**rpmD 50S ribosomal protein L30 in Rhizobium favelukesii**

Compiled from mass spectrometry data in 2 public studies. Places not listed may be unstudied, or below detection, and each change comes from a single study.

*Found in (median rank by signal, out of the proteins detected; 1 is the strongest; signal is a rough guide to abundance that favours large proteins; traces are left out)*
• cultured cells [rank 82 of 3300 (1 study)]

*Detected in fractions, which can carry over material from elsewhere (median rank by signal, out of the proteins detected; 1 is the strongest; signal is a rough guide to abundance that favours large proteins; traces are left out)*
• cultured cells, cytosol [rank 240 of 1800 (1 study)]
• cultured cells, membranes [rank 380 of 2800 (1 study)]